Title: TBC1D22B – TBC1 domain family member 22B, Homo sapiens [Q9NU19]

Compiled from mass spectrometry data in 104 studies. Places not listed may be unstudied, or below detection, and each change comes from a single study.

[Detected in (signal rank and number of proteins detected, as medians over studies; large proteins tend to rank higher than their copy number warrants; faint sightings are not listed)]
- saliva [rank 620 of 1000 (1 study)]
- trophectoderm-like cells [rank 1800 of 8600 (1 study)]
- germinal vesicle oocytes [rank 2400 of 6000 (1 study)]
- jejunal enterocytes [rank 2500 of 6200 (1 study)]
- 2-cell embryo [rank 2700 of 6100 (1 study)]
- jejunal enteroids [rank 3100 of 6700 (1 study)]
- D283 Med cells [rank 3800 of 9600 (1 study)]
- Ramos cells [rank 3400 of 6800 (1 study)]
- jejunal mucosa [rank 3300 of 6400 (1 study)]
- vertebra bone marrow [rank 3200 of 5400 (1 study)]
- Hs 578T cells [rank 3300 of 5500 (1 study)]
- pelvis bone marrow [rank 3400 of 5500 (1 study)]
- renal proximal tubular epithelial cells (Homo sapiens with BK polyomavirus) [rank 3800 of 6400 (1 study)]
- renal proximal tubular epithelial cells [rank 3900 of 6400 (1 study)]
- Panc 10.05 cells [rank 3700 of 5500 (1 study)]
- JeKo-1 cells [rank 3700 of 5500 (1 study)]
- embryoid bodies [rank 4900 of 9500 (1 study)]
- THP-1 cells [rank 3800 of 5900 (3 studies, 2600 to 4400)]
- iPSC-derived neurons [rank 4600 of 8200 (2 studies, 4100 to 5100)]
- microglia [rank 4400 of 7200 (1 study)]
- RC-K8 cells [rank 4500 of 7800 (1 study)]
- Merkel cell carcinoma xenograft tumor (Homo sapiens with Mus musculus) [rank 5300 of 11000 (1 study)]
- RCC4 cells [rank 4100 of 6300 (1 study)]
- HEK293 cells [rank 4900 of 8500 (4 studies, 1300 to 6000)]
- Calu-3 cells (Homo sapiens with Severe acute respiratory syndrome coronavirus 2) [rank 4600 of 7400 (1 study)]
- induced pluripotent stem cells [rank 4800 of 8000 (4 studies, 3800 to 5600)]
- K562 cells [rank 4700 of 7700 (7 studies, 2500 to 5800)]
- T-ALL cells [rank 4700 of 7500 (1 study)]
- iPSC-derived midbrain progenitor cells [rank 4500 of 6700 (1 study)]
- K029A cells [rank 4400 of 6600 (1 study)]
- RKO cells [rank 4700 of 7300 (1 study)]
- embryonic stem cells [rank 4900 of 8100 (4 studies, 3800 to 6700)]
- MDA-MB-468 cells [rank 5700 of 11000 (1 study)]
- Flp-In T-REx 293 cells [rank 5000 of 8300 (1 study)]
- LM2 cells [rank 4800 of 7400 (1 study)]
- cerebral organoids [rank 4900 of 7800 (1 study)]
- MDA-MB-231 cells [rank 5400 of 9300 (4 studies, 3100 to 6700)]
- OECM-1 cells [rank 4500 of 6700 (1 study)]
- HMC3 cells [rank 5100 of 8200 (1 study)]
- SNU-C5 cells (Homo sapiens with Escherichia coli) [rank 5400 of 9100 (1 study)]
- SNU-C5 cells [rank 5100 of 8000 (1 study)]
- LS180 cells [rank 6000 of 11000 (1 study)]
- A2780 cells [rank 4900 of 7300 (1 study)]
- Jurkat cells [rank 5100 of 7700 (3 studies, 3700 to 5100)]
- prostate cancer cells [rank 5700 of 9600 (1 study)]
- HCT116 cells [rank 5400 of 8400 (2 studies, 4100 to 6700)]
- kidney tubular epithelial cells [rank 5600 of 9200 (1 study)]
- blood outgrowth endothelial cells [rank 5500 of 8300 (1 study)]
- mesenchymal stem cells [rank 5200 of 7500 (1 study)]
- HEK293T cells [rank 5500 of 8300 (6 studies, 4400 to 6200)]
- SK-MEL-28 cells [rank 6300 of 11000 (1 study)]
- BT-20 cells [rank 5500 of 8100 (1 study)]
- endothelial colony forming cells [rank 5600 of 8300 (1 study)]
- HT-29 cells [rank 6000 of 9400 (2 studies, 5900 to 6100)]
- MAST109 cells [rank 5800 of 8700 (1 study)]
- MEL202 R625G-DEG cells [rank 5500 of 7900 (1 study)]
- iPSC-derived macrophages [rank 6000 of 9100 (1 study)]
- Huh7 cells [rank 6600 of 11000 (1 study)]
- KCNR cells [rank 5900 of 8700 (1 study)]
- HepG2 cells [rank 5800 of 8200 (3 studies, 5200 to 6100)]
- foreskin fibroblasts [rank 6000 of 9000 (1 study)]
- MIA PaCa-2 cells [rank 5900 of 8600 (1 study)]
- SH-SY5Y cells [rank 6100 of 9200 (2 studies, 6000 to 6300)]
- Mast97 cells [rank 6000 of 8700 (1 study)]
- 1321N1 cells [rank 6700 of 11000 (1 study)]
- iPSC-derived cardiomyocytes [rank 7600 of 11000 (1 study)]

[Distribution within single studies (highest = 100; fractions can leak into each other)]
- HCC1569 cells 100, HCC1187 cells 77, SK-BR-3 cells 71, BT-549 cells 68, down to LCC2 cells 53
- ALL-SIL cells 100, CCRF-SB cells 75, MOLT-3 cells 71, COG-LL-332h cells 67, down to RCH-ACV cells 36

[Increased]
- human A549 lung adenocarcinoma cells; bleomycin (60 ug/mL, 72 h) vs DMSO control: 1.6× (n=5)
- human Calu-3 cells; SARS-CoV-2 infection (24 h) vs mock: 1.5× (n=3)
- FACS-sorted erythroid cells from in vitro differentiation of human CD34+ hematopoietic stem and progenitor cells; orthochromatic stage vs polychromatophilic stage: 1.7× (n=4)
- human HEK293 cells; ATP5F1B knockout vs wild type: 1.6× (n=3)
- proliferative early-passage human IMR90 lung fibroblasts; DMAG-17 (3 days) vs untreated: 1.8× (n=3)
- human hiPSC-derived Ngn2-induced neurons vs human hiPSCs; Ngn2-induced neurons (18 days) vs hiPSCs: 1.8× (n=2)
- human induced pluripotent stem cells 201B7 vs human dermal fibroblasts HDF1388 in culture; iPSC 201B7 vs parental dermal fibroblasts: 2.4× (n=3)
- human jejunal enteroids derived from adult stem cells; apical-out suspension culture vs Matrigel culture, both in differentiation medium for 6 days: 7.7× (n=4)
- human SH-SY5Y neuroblastoma cells; differentiation for 10 days vs undifferentiated, wild type: 1.5× (n=3)

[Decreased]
- human clear cell renal cell carcinoma (ccRCC) cell line cells; STBD1 siRNA knockdown vs control siRNA: 2× (n=3)
- human HCC827 lung adenocarcinoma cells; gefitinib-resistant HCC827/GR vs parental HCC827: 2.4× (n=3)
- human HCT-116 colon cancer cells; CB039 (24 h) vs DMSO: 1.9× (n=4)
- human HCT-116 colon cancer cells; CB093 (24 h) vs DMSO: 1.6× (n=4)
- human HMC3 microglial cells; narciclasine (24 h) vs DMSO: 3.4× (n=3)
- induced hepatocytes differentiated from human iPSCs in culture vs human induced pluripotent stem cells; induced hepatocytes vs iPSCs, both control: 2× (n=5)
- H9 human embryonic stem cells differentiating into induced neurons by NGN2 induction; day 6 vs day 0 of neuronal differentiation: 1.4× (n=2)
- H9 human embryonic stem cells differentiating into induced neurons by NGN2 induction; day 8 vs day 0 of neuronal differentiation: 1.4× (n=2)
- H9 human embryonic stem cells differentiating into induced neurons by NGN2 induction; day 12 vs day 0 of neuronal differentiation: 1.4× (n=2)
- human iPSC-derived endothelial cells vs human induced pluripotent stem cells; iPSC-derived endothelial cells (day 21) vs undifferentiated iPSCs: 2.7× (n=3)
- human induced pluripotent stem cells differentiated into keratinocytes in culture; day 17 of differentiation vs day 0: 1.7× (n=5)
- human KOLF2.1J iPSCs differentiated into neurons in culture; day 7 of neuronal differentiation vs undifferentiated iPSCs: 1.7× (n=5)
- human KOLF2.1J iPSCs differentiated into neurons in culture; day 10 of neuronal differentiation vs undifferentiated iPSCs: 1.9× (n=5)
- human K029A melanoma cells; chronic BRAF-inhibitor resistant vs parental, both DMSO-treated: 2.1× (n=3)
- human LNCaP cells; compound T (48 h) vs DMSO: 1.6× (n=3)
- human MCF-7 breast cancer cells FACS-sorted from 3D spheroids; co-culture with neural progenitor cells vs spheroids alone: 1.3× (n=4)
- human OMM2.5 uveal melanoma cells expressing Cas9 with a doxycycline-inducible CDS2 sgRNA; doxycycline-induced CDS2 knockout vs DMSO vehicle: 1.3× (n=3)
- human SKOV3-IP1 ovarian cancer cells; 500 nM decitabine vs untreated: quantified only in control (n=3)
- PMA-differentiated human THP-1 macrophages; MVA infection with cytosine arabinoside (12 h) vs mock-infected (12 h): 1.3× (n=2)
- tissue-engineered human veins; reconditioning with whole blood vs decellularized: 1.6× (n=15)

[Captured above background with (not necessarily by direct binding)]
- BirA*-FLAG bait BioID streptavidin pull-downs from human Flp-In T-REx 293 cells; Kir2.1 wild-type BioID vs transmembrane control BioID: 3.3× (n=3)
- BirA*-FLAG bait BioID streptavidin pull-downs from human Flp-In T-REx 293 cells; Kir2.1 Δ314-315 mutant BioID vs transmembrane control BioID: 3.6× (n=3)

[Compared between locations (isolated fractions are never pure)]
- Homo sapiens CD4+ T cells; nucleus vs cytosol, resting cells: 4.5× lower (n=3)
- Homo sapiens CD4+ T cells; membrane/organelle fraction vs cytosol, resting cells: 2.6× lower (n=3)

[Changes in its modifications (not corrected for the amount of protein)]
- S116 phosphorylation (Q9NU19): washed blood platelets from healthy adult volunteers; CRP-XL (10 µg/ml, 5 min) vs resting: 3.4× higher (n=5)
- S116 phosphorylation (Q9NU19): human BT-474 cells; 10% serum (10 min) vs untreated: 2× lower (n=4)
- S116 phosphorylation (Q9NU19): human coronary artery endothelial cells in culture; VEGFA (5 min) vs untreated: 2.6× higher (n=4)
- S116 phosphorylation (Q9NU19): human coronary artery endothelial cells in culture; VEGFA (15 min) vs untreated: 2.1× higher (n=4)
- S116 phosphorylation (Q9NU19): human HaCaT cells; 10% serum (10 min) vs untreated: 1.5× higher (n=4)
- S116 phosphorylation (Q9NU19): human hepatocellular carcinoma cells, phosphopeptide-enriched; glucagon vs vehicle: 2.2× higher (n=4)
- S116 phosphorylation (Q9NU19): human ML-1 cells; 10% serum (10 min) vs untreated: 1.9× higher (n=4)
- S116 phosphorylation (Q9NU19): human skin-derived mast cells cultured from skin; SCF (8 min) vs untreated: quantified only in SCF 8 min (n=3)
- S132 phosphorylation (Q9NU19): human Jurkat T cells; activation for 18 h vs unstimulated: 2.4× lower (n=3)
- S132 phosphorylation (Q9NU19): human retinal pigment epithelial cells; okadaic acid vs untreated: 1.6× higher (n=3)
- S132 phosphorylation (Q9NU19): human RPE-1 retinal pigment epithelial cells; DYRK1A(WT)-SFB overexpression vs parental: 1.5× lower (n=4)
- S141 phosphorylation (Q9NU19): human RPE-1 retinal pigment epithelial cells; DYRK1A(WT)-SFB overexpression vs parental: 1.6× lower (n=4)
- S141 phosphorylation (Q9NU19): human RPE-1 retinal pigment epithelial cells; kinase-dead DYRK1A(K188R)-SFB vs wild-type DYRK1A-SFB overexpression: 1.7× higher (n=4)
- S154 phosphorylation (Q9NU19): human BL-2 Burkitt lymphoma cells; 30 min anti-IgM stimulation vs unstimulated, both with DMSO solvent: 1.4× higher (n=2)
- S154 phosphorylation (Q9NU19): human BT-474 cells; 10% serum (10 min) vs untreated: 1.9× lower (n=4)
- S58 phosphorylation (Q9NU19): human BT-474 cells; 10% serum (10 min) vs untreated: 2.1× lower (n=4)
- S58 phosphorylation (Q9NU19): human cardiac myocytes (HCM) in culture; 10% serum (10 min) vs untreated: 1.6× higher (n=4)
- S58 phosphorylation (Q9NU19): human ML-1 cells; 10% serum (10 min) vs untreated: 2× higher (n=4)